== Os04g0448600 (Gamma-glutamylcyclotransferase) in Oryza sativa ==

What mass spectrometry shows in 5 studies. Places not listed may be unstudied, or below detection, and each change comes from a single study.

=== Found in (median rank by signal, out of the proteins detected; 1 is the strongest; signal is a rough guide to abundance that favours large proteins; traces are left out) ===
- leaf [no. 2000 of 6200 (3 studies, 530 to 3900)]
- seedling [no. 2200 of 4200 (1 study)]
- shoot [no. 2900 of 4300 (1 study)]
- shoot (Oryza sativa with Rhizoctonia solani) [no. 3000 of 4300 (1 study)]